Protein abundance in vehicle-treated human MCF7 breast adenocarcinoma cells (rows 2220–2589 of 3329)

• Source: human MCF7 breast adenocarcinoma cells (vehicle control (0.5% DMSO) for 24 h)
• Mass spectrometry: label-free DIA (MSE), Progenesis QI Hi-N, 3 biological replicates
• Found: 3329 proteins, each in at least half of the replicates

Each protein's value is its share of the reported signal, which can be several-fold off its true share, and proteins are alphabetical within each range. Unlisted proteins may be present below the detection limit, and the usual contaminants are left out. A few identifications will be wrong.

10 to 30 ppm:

| gene name | protein id | protein name |
| --- | --- | --- |
| ABCC10 | Q5T3U5 | ATP-binding cassette sub-family C member 10 |
| ABHD2 | P08910 | Monoacylglycerol lipase ABHD2 |
| ABTB2 | Q8N961 | Ankyrin repeat and BTB/POZ domain-containing protein 2 |
| ACOX3 | O15254 | Peroxisomal acyl-coenzyme A oxidase 3 |
| ADSS2 | P30520 | Adenylosuccinate synthetase isozyme 2 |
| AHCYL1 | O43865 | S-adenosylhomocysteine hydrolase-like protein 1 |
| AKR1C4 | P17516 | Aldo-keto reductase family 1 member C4 |
| AMPD2 | Q01433 | AMP deaminase 2 |
| ANAPC5 | Q9UJX4 | Anaphase-promoting complex subunit 5 |
| ANK3 | A0A087WTF3 | Ankyrin-3 |
| ANKFY1 | Q9P2R3 | Rabankyrin-5 |
| ANKRD62 | A6NC57 | Ankyrin repeat domain-containing protein 62 |
| ARFGEF1 | Q9Y6D6 | Brefeldin A-inhibited guanine nucleotide-exchange protein 1 |
| ARHGAP20 | Q9P2F6 | Rho GTPase-activating protein 20 |
| ARHGAP26 | Q9UNA1 | Rho GTPase-activating protein 26 |
| ARHGAP6 | O43182 | Rho GTPase-activating protein 6 |
| ARHGEF17 | Q96PE2 | Rho guanine nucleotide exchange factor 17 |
| ARHGEF40 | Q8TER5 | Rho guanine nucleotide exchange factor 40 |
| ARHGEF5/ARHGEF35 | Q12774 | Rho guanine nucleotide exchange factor 5 |
| ARMC2 | Q8NEN0 | Armadillo repeat-containing protein 2 |
| ARMCX2 | Q7L311 | Armadillo repeat-containing X-linked protein 2 |
| ATP11A | P98196 | Phospholipid-transporting ATPase IH |
| ATP1A2 | P50993 | Sodium/potassium-transporting ATPase subunit alpha-2 |
| ATP9B | O43861 | Probable phospholipid-transporting ATPase IIB |
| ATPSCKMT | Q6P4H8 | ATP synthase subunit C lysine N-methyltransferase |
| BCKDK | O14874 | Branched-chain alpha-ketoacid dehydrogenase kinase |
| BCL2L2 | Q92843 | Bcl-2-like protein 2 |
| BCR | P11274 | Breakpoint cluster region protein |
| BIRC2 | Q13490 | Baculoviral IAP repeat-containing protein 2 |
| BLM | P54132 | RecQ-like DNA helicase BLM |
| BMAL2 | Q8WYA1 | Basic helix-loop-helix ARNT-like protein 2 |
| BMP3 | P12645 | Bone morphogenetic protein 3 |
| C9JQL5 | C9JQL5 | Putative dispanin subfamily A member 2d |
| CACNA1F | O60840 | Voltage-dependent L-type calcium channel subunit alpha-1F |
| CADPS | Q9ULU8 | Calcium-dependent secretion activator 1 |
| CAMLG | P49069 | Guided entry of tail-anchored proteins factor CAMLG |
| CAP2 | P40123 | Adenylyl cyclase-associated protein 2 |
| CC2D2A | Q9P2K1 | Coiled-coil and C2 domain-containing protein 2A |
| CCAR1 | Q8IX12 | Cell division cycle and apoptosis regulator protein 1 |
| CCDC144A | A2RUR9 | Coiled-coil domain-containing protein 144A |
| CCDC180 | Q9P1Z9 | Coiled-coil domain-containing protein 180 |
| CCDC51 | Q96ER9 | Mitochondrial potassium channel |
| CCDC73 | Q6ZRK6 | Coiled-coil domain-containing protein 73 |
| CCP110 | O43303 | Centriolar coiled-coil protein of 110 kDa |
| CD59 | P13987 | CD59 glycoprotein |
| CDC23 | Q9UJX2 | Cell division cycle protein 23 homolog |
| CDC40 | O60508 | Pre-mRNA-processing factor 17 |
| CDC42BPA | Q5VT25 | Serine/threonine-protein kinase MRCK alpha |
| CDK11B/CDK11A | P21127 | Cyclin-dependent kinase 11B |
| CDK2 | P24941 | Cyclin-dependent kinase 2 |
| CFAP44 | Q96MT7 | Cilia- and flagella-associated protein 44 |
| CFAP65 | Q6ZU64 | Cilia- and flagella-associated protein 65 |
| CHMP2A | O43633 | Charged multivesicular body protein 2a |
| CIT | O14578 | Citron Rho-interacting kinase |
| CLIP3 | Q96DZ5 | CAP-Gly domain-containing linker protein 3 |
| COL4A5 | P29400 | Collagen alpha-5(IV) chain |
| COLGALT1 | Q8NBJ5 | Procollagen galactosyltransferase 1 |
| COPG2 | Q9UBF2 | Coatomer subunit gamma-2 |
| COPS7B | Q9H9Q2 | COP9 signalosome complex subunit 7b |
| CPNE7 | Q9UBL6 | Copine-7 |
| CPSF7 | Q8N684 | Cleavage and polyadenylation specificity factor subunit 7 |
| CPT2 | P23786 | Carnitine O-palmitoyltransferase 2, mitochondrial |
| CRMP1 | Q14194 | Dihydropyrimidinase-related protein 1 |
| CSTF2 | P33240 | Cleavage stimulation factor subunit 2 |
| CTBP2 | P56545 | C-terminal-binding protein 2 |
| CTNNA3 | Q9UI47 | Catenin alpha-3 |
| CTNNB1 | P35222 | Catenin beta-1 |
| CYB5R3 | P00387 | NADH-cytochrome b5 reductase 3 |
| CYP51A1 | Q16850 | Lanosterol 14-alpha demethylase |
| DDX54 | Q8TDD1 | ATP-dependent RNA helicase DDX54 |
| DENND4A | Q7Z401 | C-myc promoter-binding protein |
| DEPDC1 | Q5TB30 | DEP domain-containing protein 1A |
| DGKG | P49619 | Diacylglycerol kinase gamma |
| DHX30 | Q7L2E3 | ATP-dependent RNA helicase DHX30 |
| DIP2C | Q9Y2E4 | Disco-interacting protein 2 homolog C |
| DLC1 | Q96QB1 | Rho GTPase-activating protein 7 |
| DLGAP2 | Q9P1A6 | Disks large-associated protein 2 |
| DNAH17 | K7ELN3 | Dynein heavy chain 17_ axonemal |
| DNAI1 | Q9UI46 | Dynein axonemal intermediate chain 1 |
| DOCK4 | Q8N1I0 | Dedicator of cytokinesis protein 4 |
| DOCK5 | Q9H7D0 | Dedicator of cytokinesis protein 5 |
| DOT1L | Q8TEK3 | Histone-lysine N-methyltransferase, H3 lysine-79 specific |
| DRAP1 | Q14919 | Dr1-associated corepressor |
| ECT2 | Q9H8V3 | Protein ECT2 |
| EFCAB12 | Q6NXP0 | EF-hand calcium-binding domain-containing protein 12 |
| EFR3A | Q14156 | Protein EFR3 homolog A |
| EIF4ENIF1 | Q9NRA8 | Eukaryotic translation initiation factor 4E transporter |
| EMC7 | Q9NPA0 | Endoplasmic reticulum membrane protein complex subunit 7 |
| EML5 | Q05BV3 | Echinoderm microtubule-associated protein-like 5 |
| ENO1 | P06733 | Alpha-enolase |
| ENOX2 | Q16206 | Ecto-NOX disulfide-thiol exchanger 2 |
| EPB41 | P11171 | Protein 4.1 |
| EPB41L5 | Q9HCM4 | Band 4.1-like protein 5 |
| EPHA8 | P29322 | Ephrin type-A receptor 8 |
| ERCC2 | P18074 | General transcription and DNA repair factor IIH helicase subunit XPD |
| ERGIC3 | Q9Y282 | Endoplasmic reticulum-Golgi intermediate compartment protein 3 |
| ERICH3 | Q5RHP9 | Glutamate-rich protein 3 |
| ERRFI1 | Q9UJM3 | ERBB receptor feedback inhibitor 1 |
| EVC2 | Q86UK5 | Limbin |
| EVPL | Q92817 | Envoplakin |
| EXOC6 | Q8TAG9 | Exocyst complex component 6 |
| EXOC7 | Q9UPT5 | Exocyst complex component 7 |
| FAM114A2 | Q9NRY5 | Protein FAM114A2 |
| FAM168B | A1KXE4 | Myelin-associated neurite-outgrowth inhibitor |
| FAM184A | Q8NB25 | Protein FAM184A |
| FAM83G | A6ND36 | Protein FAM83G |
| FBXL17 | Q9UF56 | F-box/LRR-repeat protein 17 |
| FBXO43 | Q4G163 | F-box only protein 43 |
| FBXW10B | O95170 | F-box and WD repeat domain containing protein 10B |
| FGD5 | Q6ZNL6 | FYVE, RhoGEF and PH domain-containing protein 5 |
| FHOD1 | Q9Y613 | FH1/FH2 domain-containing protein 1 |
| FKBP5 | Q13451 | Peptidyl-prolyl cis-trans isomerase FKBP5 |
| FMN2 | Q9NZ56 | Formin-2 |
| FOXA1 | P55317 | Hepatocyte nuclear factor 3-alpha |
| FOXP2 | O15409 | Forkhead box protein P2 |
| GATD3 | P0DPI2 | Glutamine amidotransferase-like class 1 domain-containing protein 3, mitochondrial |
| GEMIN5 | Q8TEQ6 | Gem-associated protein 5 |
| GET4 | Q7L5D6 | Golgi to ER traffic protein 4 homolog |
| GNB1L | Q9BYB4 | Guanine nucleotide-binding protein subunit beta-like protein 1 |
| GRWD1 | Q9BQ67 | Glutamate-rich WD repeat-containing protein 1 |
| HDDC2 | Q7Z4H3 | 5'-deoxynucleotidase HDDC2 |
| HECW2 | Q9P2P5 | E3 ubiquitin-protein ligase HECW2 |
| HOOK1 | Q9UJC3 | Protein Hook homolog 1 |
| HPCAL1 | P37235 | Hippocalcin-like protein 1 |
| HPSE | Q9Y251 | Heparanase |
| HSP90AA2P | Q14568 | Heat shock protein HSP 90-alpha A2 |
| HSPA6 | P17066 | Heat shock 70 kDa protein 6 |
| HTATIP2 | Q9BUP3 | Protein HTATIP2 |
| IDE | P14735 | Insulin-degrading enzyme |
| IFT122 | Q9HBG6 | Intraflagellar transport protein 122 homolog |
| INPP5B | P32019 | Type II inositol 1,4,5-trisphosphate 5-phosphatase |
| IRAK1 | P51617 | Interleukin-1 receptor-associated kinase 1 |
| IRF2BP2 | Q7Z5L9 | Interferon regulatory factor 2-binding protein 2 |
| JAK1 | P23458 | Tyrosine-protein kinase JAK1 |
| KANSL1 | Q7Z3B3 | KAT8 regulatory NSL complex subunit 1 |
| KAT2A | Q92830 | Histone acetyltransferase KAT2A |
| KAT6A | Q92794 | Histone acetyltransferase KAT6A |
| KCTD19 | Q17RG1 | BTB/POZ domain-containing protein KCTD19 |
| KDM4C | Q9H3R0 | Lysine-specific demethylase 4C |
| KDM5B | Q9UGL1 | Lysine-specific demethylase 5B |
| KDM5C | P41229 | Lysine-specific demethylase 5C |
| KIDINS220 | Q9ULH0 | Kinase D-interacting substrate of 220 kDa |
| KLHL26 | Q53HC5 | Kelch-like protein 26 |
| KPNA7 | A9QM74 | Importin subunit alpha-8 |
| KSR1 | Q8IVT5 | Kinase suppressor of Ras 1 |
| LAMA3 | A0A0A0MTS5 | HCG1811249_ isoform CRA_f |
| LDAH | Q9H6V9 | Lipid droplet-associated hydrolase |
| LDHAL6B | Q9BYZ2 | L-lactate dehydrogenase A-like 6B |
| LGALS3BP | Q08380 | Galectin-3-binding protein |
| LPO | P22079 | Lactoperoxidase |
| LRRC37A3 | J3QTJ5 | Leucine-rich repeat-containing protein 37A3 |
| LRRC7 | Q96NW7 | Leucine-rich repeat-containing protein 7 |
| LRRC8D | Q7L1W4 | Volume-regulated anion channel subunit LRRC8D |
| LRRC9 | Q6ZRR7 | Leucine-rich repeat-containing protein 9 |
| LRRIQ1 | Q96JM4 | Leucine-rich repeat- and IQ domain-containing protein 1 |
| LSM14B | Q9BX40 | Protein LSM14 homolog B |
| LY75 | O60449 | Lymphocyte antigen 75 |
| MAEA | Q7L5Y9 | E3 ubiquitin-protein transferase MAEA |
| MAN2A2 | P49641 | Alpha-mannosidase 2x |
| MAP1LC3B2/MAP1LC3B | A6NCE7 | Microtubule-associated protein 1 light chain 3 beta 2 |
| MAP4K5 | Q9Y4K4 | Mitogen-activated protein kinase kinase kinase kinase 5 |
| MAPK14 | Q16539 | Mitogen-activated protein kinase 14 |
| MAPRE3 | Q9UPY8 | Microtubule-associated protein RP/EB family member 3 |
| MCF2L2 | Q86YR7 | Probable guanine nucleotide exchange factor MCF2L2 |
| MCM3AP | O60318 | Germinal-center associated nuclear protein |
| MELTF | P08582 | Melanotransferrin |
| MEPE | Q9NQ76 | Matrix extracellular phosphoglycoprotein |
| METAP2 | P50579 | Methionine aminopeptidase 2 |
| MFN1 | Q8IWA4 | Mitofusin-1 |
| MGA | H3BP52 | MAX gene-associated protein |
| MORC2 | Q9Y6X9 | ATPase MORC2 |
| MSN | P26038 | Moesin |
| MTA1 | Q13330 | Metastasis-associated protein MTA1 |
| MTA2 | O94776 | Metastasis-associated protein MTA2 |
| MTDH | Q86UE4 | Protein LYRIC |
| MYBL1 | P10243 | Myb-related protein A |
| MYH1 | P12882 | Myosin-1 |
| MYH13 | Q9UKX3 | Myosin-13 |
| MYH16 | Q9H6N6 | Putative uncharacterized protein MYH16 |
| MYO15A | A0A2R8Y712 | Unconventional myosin-XV |
| MYO1G | B0I1T2 | Unconventional myosin-Ig |
| N4BP2 | Q86UW6 | NEDD4-binding protein 2 |
| NAP1L4 | Q99733 | Nucleosome assembly protein 1-like 4 |
| NAPRT | Q6XQN6 | Nicotinate phosphoribosyltransferase |
| NCLN | Q969V3 | BOS complex subunit NCLN |
| NDST3 | O95803 | Bifunctional heparan sulfate N-deacetylase/N-sulfotransferase 3 |
| NDUFA2 | O43678 | NADH dehydrogenase [ubiquinone] 1 alpha subcomplex subunit 2 |
| NDUFA9 | Q16795 | NADH dehydrogenase [ubiquinone] 1 alpha subcomplex subunit 9, mitochondrial |
| NDUFAB1 | O14561 | Acyl carrier protein, mitochondrial |
| NEDD8 | Q15843 | Ubiquitin-like protein NEDD8 |
| NELFCD | Q8IXH7 | Negative elongation factor C/D |
| NELFE | P18615 | Negative elongation factor E |
| NEPRO | Q6NW34 | Nucleolus and neural progenitor protein |
| NFKBIZ | Q9BYH8 | NF-kappa-B inhibitor zeta |
| NIN | Q8N4C6 | Ninein |
| NLRP11 | P59045 | NACHT, LRR and PYD domains-containing protein 11 |
| NLRP8 | Q86W28 | NACHT, LRR and PYD domains-containing protein 8 |
| NME1 | P15531 | Nucleoside diphosphate kinase A |
| NOC4L | Q9BVI4 | Nucleolar complex protein 4 homolog |
| NOL10 | Q9BSC4 | Nucleolar protein 10 |
| NOP14 | P78316 | Nucleolar protein 14 |
| NRP1 | O14786 | Neuropilin-1 |
| NSMF | Q6X4W1 | NMDA receptor synaptonuclear signaling and neuronal migration factor |
| NSUN5 | Q96P11 | 28S rRNA (cytosine-C(5))-methyltransferase |
| NUCB1 | Q02818 | Nucleobindin-1 |
| NUDT21 | O43809 | Cleavage and polyadenylation specificity factor subunit 5 |
| NUP107 | P57740 | Nuclear pore complex protein Nup107 |
| NUP133 | Q8WUM0 | Nuclear pore complex protein Nup133 |
| NUP205 | Q92621 | Nuclear pore complex protein Nup205 |
| NUP85 | Q9BW27 | Nuclear pore complex protein Nup85 |
| OAT | P04181 | Ornithine aminotransferase, mitochondrial |
| OSBP | P22059 | Oxysterol-binding protein 1 |
| OSBPL11 | Q9BXB4 | Oxysterol-binding protein-related protein 11 |
| OTUD7A | Q8TE49 | OTU domain-containing protein 7A |
| OXR1 | Q8N573 | Oxidation resistance protein 1 |
| PALS1 | Q8N3R9 | Protein PALS1 |
| PAPOLA | P51003 | Poly(A) polymerase alpha |
| PARP9 | Q8IXQ6 | Protein mono-ADP-ribosyltransferase PARP9 |
| PCBD2 | Q9H0N5 | Pterin-4-alpha-carbinolamine dehydratase 2 |
| PCDHGA3 | Q9Y5H0 | Protocadherin gamma-A3 |
| PCF11 | O94913 | Pre-mRNA cleavage complex 2 protein Pcf11 |
| PCSK5 | Q92824 | Proprotein convertase subtilisin/kexin type 5 |
| PDE1A | P54750 | Dual specificity calcium/calmodulin-dependent 3',5'-cyclic nucleotide phosphodiesterase 1A |
| PDE1B | Q01064 | Dual specificity calcium/calmodulin-dependent 3',5'-cyclic nucleotide phosphodiesterase 1B |
| PDE4B | Q07343 | 3',5'-cyclic-AMP phosphodiesterase 4B |
| PDE4DIP | E9PQG4 | Myomegalin |
| PDE8B | O95263 | High affinity cAMP-specific and IBMX-insensitive 3',5'-cyclic phosphodiesterase 8B |
| PDXDC1 | Q6P996 | Pyridoxal-dependent decarboxylase domain-containing protein 1 |
| PHF20 | Q9BVI0 | PHD finger protein 20 |
| PIK3CA | P42336 | Phosphatidylinositol 4,5-bisphosphate 3-kinase catalytic subunit alpha isoform |
| PIKFYVE | Q9Y2I7 | 1-phosphatidylinositol 3-phosphate 5-kinase |
| PKP4 | Q99569 | Plakophilin-4 |
| PLOD2 | O00469 | Procollagen-lysine,2-oxoglutarate 5-dioxygenase 2 |
| PLXNB1 | O43157 | Plexin-B1 |
| PLXNC1 | O60486 | Plexin-C1 |
| PLXND1 | Q9Y4D7 | Plexin-D1 |
| POLR1B | Q9H9Y6 | DNA-directed RNA polymerase I subunit RPA2 |
| POLR2B | P30876 | DNA-directed RNA polymerase II subunit RPB2 |
| POLR3H | Q9Y535 | DNA-directed RNA polymerase III subunit RPC8 |
| POTEJ | P0CG39 | POTE ankyrin domain family member J |
| PPFIBP1 | Q86W92 | Liprin-beta-1 |
| PPL | O60437 | Periplakin |
| PPM1E | Q8WY54 | Protein phosphatase 1E |
| PPP1R12A | O14974 | Protein phosphatase 1 regulatory subunit 12A |
| PPP1R14B | Q96C90 | Protein phosphatase 1 regulatory subunit 14B |
| PPP2R1B | P30154 | Serine/threonine-protein phosphatase 2A 65 kDa regulatory subunit A beta isoform |
| PPP2R5A | Q15172 | Serine/threonine-protein phosphatase 2A 56 kDa regulatory subunit alpha isoform |
| PPP2R5C | Q13362 | Serine/threonine-protein phosphatase 2A 56 kDa regulatory subunit gamma isoform |
| PPP4R1 | Q8TF05 | Serine/threonine-protein phosphatase 4 regulatory subunit 1 |
| PREX1 | Q8TCU6 | Phosphatidylinositol 3,4,5-trisphosphate-dependent Rac exchanger 1 protein |
| PRKACA | P17612 | cAMP-dependent protein kinase catalytic subunit alpha |
| PRKAR1B | P31321 | cAMP-dependent protein kinase type I-beta regulatory subunit |
| PRKAR2A | P13861 | cAMP-dependent protein kinase type II-alpha regulatory subunit |
| PRKCA | P17252 | Protein kinase C alpha type |
| PRKCB | P05771 | Protein kinase C beta type |
| PRKCE | Q02156 | Protein kinase C epsilon type |
| PRKRA | O75569 | Interferon-inducible double-stranded RNA-dependent protein kinase activator A |
| PSD3 | Q9NYI0 | PH and SEC7 domain-containing protein 3 |
| PSG6/PSG5 | Q00889 | Pregnancy-specific beta-1-glycoprotein 6 |
| PSMD7 | P51665 | 26S proteasome non-ATPase regulatory subunit 7 |
| PTCD3 | Q96EY7 | Small ribosomal subunit protein mS39 |
| PTGFRN | Q9P2B2 | Prostaglandin F2 receptor negative regulator |
| PTPN3 | P26045 | Tyrosine-protein phosphatase non-receptor type 3 |
| PTPRZ1 | A0A494C1B4 | Protein-tyrosine-phosphatase |
| PUS7L | Q9H0K6 | Pseudouridylate synthase PUS7L |
| PWP2 | Q15269 | Periodic tryptophan protein 2 homolog |
| PWWP3B | Q5H9M0 | PWWP domain-containing DNA repair factor 3B |
| RAB11FIP1 | Q6WKZ4 | Rab11 family-interacting protein 1 |
| RAB17 | Q9H0T7 | Ras-related protein Rab-17 |
| RAB1A | P62820 | Ras-related protein Rab-1A |
| RAB32 | Q13637 | Ras-related protein Rab-32 |
| RAB3GAP1 | Q15042 | Rab3 GTPase-activating protein catalytic subunit |
| RABEP2 | Q9H5N1 | Rab GTPase-binding effector protein 2 |
| RABGAP1 | Q9Y3P9 | Rab GTPase-activating protein 1 |
| RAD21 | O60216 | Double-strand-break repair protein rad21 homolog |
| RAD54B | Q9Y620 | DNA repair and recombination protein RAD54B |
| RANBP17 | Q9H2T7 | Ran-binding protein 17 |
| RAPGEF2 | Q9Y4G8 | Rap guanine nucleotide exchange factor 2 |
| RB1CC1 | Q8TDY2 | RB1-inducible coiled-coil protein 1 |
| RBBP8 | Q99708 | DNA endonuclease RBBP8 |
| RBM15 | Q96T37 | RNA-binding protein 15 |
| RBMXL2 | O75526 | RNA-binding motif protein, X-linked-like-2 |
| RBMXL3 | Q8N7X1 | RNA-binding motif protein, X-linked-like-3 |
| RDH12 | Q96NR8 | Retinol dehydrogenase 12 |
| RESF1 | Q9HCM1 | Retroelement silencing factor 1 |
| REST | Q13127 | RE1-silencing transcription factor |
| RFC4 | P35249 | Replication factor C subunit 4 |
| ROBO1 | Q9Y6N7 | Roundabout homolog 1 |
| RPGRIP1L | Q68CZ1 | Protein fantom |
| RPL10L | Q96L21 | Ribosomal protein uL16-like |
| RPP30 | P78346 | Ribonuclease P protein subunit p30 |
| RPS6KA2 | Q15349 | Ribosomal protein S6 kinase alpha-2 |
| RPS6KB1 | P23443 | Ribosomal protein S6 kinase beta-1 |
| RRM1 | P23921 | Ribonucleoside-diphosphate reductase large subunit |
| RTN4 | Q9NQC3 | Reticulon-4 |
| S100A10 | P60903 | Protein S100-A10 |
| SAFB2 | Q14151 | Scaffold attachment factor B2 |
| SAMD9L | Q8IVG5 | Sterile alpha motif domain-containing protein 9-like |
| SCN1A | P35498 | Sodium channel protein type 1 subunit alpha |
| SCN3A | Q9NY46 | Sodium channel protein type 3 subunit alpha |
| SEMA3D | O95025 | Semaphorin-3D |
| SEMA4C | Q9C0C4 | Semaphorin-4C |
| SHROOM3 | Q8TF72 | Protein Shroom3 |
| SLC27A3 | Q5K4L6 | Long-chain fatty acid transport protein 3 |
| SLC33A1 | O00400 | Acetyl-coenzyme A transporter 1 |
| SLC44A1 | Q8WWI5 | Choline transporter-like protein 1 |
| SLC4A1AP | Q9BWU0 | Kanadaptin |
| SMAD3 | P84022 | Mothers against decapentaplegic homolog 3 |
| SMG8 | Q8ND04 | Nonsense-mediated mRNA decay factor SMG8 |
| SNAPC4 | Q5SXM2 | snRNA-activating protein complex subunit 4 |
| SNRPGP15 | A8MWD9 | Putative small nuclear ribonucleoprotein G-like protein 15 |
| SNW1 | Q13573 | SNW domain-containing protein 1 |
| SNX17 | Q15036 | Sorting nexin-17 |
| SOBP | A7XYQ1 | Sine oculis-binding protein homolog |
| SOWAHB | A6NEL2 | Ankyrin repeat domain-containing protein SOWAHB |
| SPOCD1 | Q6ZMY3 | SPOC domain-containing protein 1 |
| SPTBN4 | M0QZQ3 | Spectrin beta chain |
| SQOR | Q9Y6N5 | Sulfide:quinone oxidoreductase, mitochondrial |
| SRPK1 | Q96SB4 | SRSF protein kinase 1 |
| STOML3 | Q8TAV4 | Stomatin-like protein 3 |
| SVIL | O95425 | Supervillin |
| TASOR | Q9UK61 | Protein TASOR |
| TBC1D8B | Q0IIM8 | TBC1 domain family member 8B |
| TBCE | Q15813 | Tubulin-specific chaperone E |
| TBK1 | Q9UHD2 | Serine/threonine-protein kinase TBK1 |
| TCTE1 | Q5JU00 | Dynein regulatory complex subunit 5 |
| THADA | Q6YHU6 | tRNA (32-2'-O)-methyltransferase regulator THADA |
| TIAL1 | Q01085 | Nucleolysin TIAR |
| TIGD7 | Q6NT04 | Tigger transposable element-derived protein 7 |
| TJP1 | Q07157 | Tight junction protein 1 |
| TJP2 | Q9UDY2 | Tight junction protein 2 |
| TLK1 | Q9UKI8 | Serine/threonine-protein kinase tousled-like 1 |
| TLR4 | O00206 | Toll-like receptor 4 |
| TM9SF4 | Q92544 | Transmembrane 9 superfamily member 4 |
| TMC2 | Q8TDI7 | Transmembrane channel-like protein 2 |
| TMEM109 | Q9BVC6 | Voltage-gated monoatomic cation channel TMEM109 |
| TMEM192 | Q8IY95 | Transmembrane protein 192 |
| TMEM63A | O94886 | Mechanosensitive cation channel TMEM63A |
| TMEM87A | Q8NBN3 | Transmembrane protein 87A |
| TMEM94 | Q12767 | Transmembrane protein 94 |
| TMTC3 | Q6ZXV5 | Protein O-mannosyl-transferase TMTC3 |
| TOGARAM1 | Q9Y4F4 | TOG array regulator of axonemal microtubules protein 1 |
| TRA2A | Q13595 | Transformer-2 protein homolog alpha |
| TRIO | F5H228 | Triple functional domain protein |
| TRIP13 | Q15645 | Pachytene checkpoint protein 2 homolog |
| TRPM2 | O94759 | Transient receptor potential cation channel subfamily M member 2 |
| TSNAX | Q99598 | Translin-associated protein X |
| TTC34 | A8MYJ7 | Tetratricopeptide repeat protein 34 |
| TUBB6 | Q9BUF5 | Tubulin beta-6 chain |
| TWF2 | Q6IBS0 | Twinfilin-2 |
| UBR2 | Q8IWV8 | E3 ubiquitin-protein ligase UBR2 |
| UBR7 | Q8N806 | Putative E3 ubiquitin-protein ligase UBR7 |
| UCHL3 | P15374 | Ubiquitin carboxyl-terminal hydrolase isozyme L3 |
| UGGT2 | Q9NYU1 | UDP-glucose:glycoprotein glucosyltransferase 2 |
| UNC13B | O14795 | Protein unc-13 homolog B |
| USP11 | P51784 | Ubiquitin carboxyl-terminal hydrolase 11 |
| USP28 | Q96RU2 | Ubiquitin carboxyl-terminal hydrolase 28 |
| USP36 | Q9P275 | Ubiquitin carboxyl-terminal hydrolase 36 |
| USP54 | Q70EL1 | Ubiquitin carboxyl-terminal hydrolase 54 |
| UTRN | Q5T097 | Utrophin |
| VPS37A | Q8NEZ2 | Vacuolar protein sorting-associated protein 37A |
| VPS52 | Q8N1B4 | Vacuolar protein sorting-associated protein 52 homolog |
| WDFY2 | Q96P53 | WD repeat and FYVE domain-containing protein 2 |
| WDR7 | Q9Y4E6 | WD repeat-containing protein 7 |
| XRN1 | Q8IZH2 | 5'-3' exoribonuclease 1 |
| ZBTB33 | Q86T24 | Transcriptional regulator Kaiso |
| ZFYVE16 | Q7Z3T8 | Zinc finger FYVE domain-containing protein 16 |
| ZNF546 | Q86UE3 | Zinc finger protein 546 |
| ZNF839 | A8K0R7 | Zinc finger protein 839 |
| ZNF844 | Q08AG5 | Zinc finger protein 844 |